# Aedes aegypti 5578686 – Small glutamine-rich tetratricopeptide repeat (TPR)-containing protein

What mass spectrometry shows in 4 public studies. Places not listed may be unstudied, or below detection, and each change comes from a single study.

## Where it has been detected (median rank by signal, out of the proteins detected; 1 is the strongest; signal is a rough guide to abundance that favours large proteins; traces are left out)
Aag-2 cells | no. 440 of 1400 (1 study)
larva | no. 360 of 860 (1 study)
Aag-2 cells (Aedes aegypti with Chikungunya virus) | no. 480 of 1300 (1 study)
testis (Aedes aegypti with Wolbachia pipientis) | no. 730 of 2400 (1 study)
midgut | no. 930 of 2900 (1 study)

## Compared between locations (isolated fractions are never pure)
early embryo vs testis, in Aedes aegypti: 13-fold lower (n=3)